== COBW domain containing 5 (CBWD5), Homo sapiens ==

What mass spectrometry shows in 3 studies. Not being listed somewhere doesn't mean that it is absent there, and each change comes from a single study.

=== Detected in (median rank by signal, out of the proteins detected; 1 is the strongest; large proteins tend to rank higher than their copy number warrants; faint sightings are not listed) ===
  HCT116 cells	#4700 of 8300 (1 study)

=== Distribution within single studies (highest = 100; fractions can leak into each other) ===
  SUM185PE cells 100, HCC1937 cells 87, HCC1599 cells 76, HCC2157 cells 60, down to MDA-MB-231 cells 41
  MOLT-4 cells 100, CCRF-CEM cells 83, COG-LL-319h cells 79, TANOUE cells 77, down to BE-13 cells 9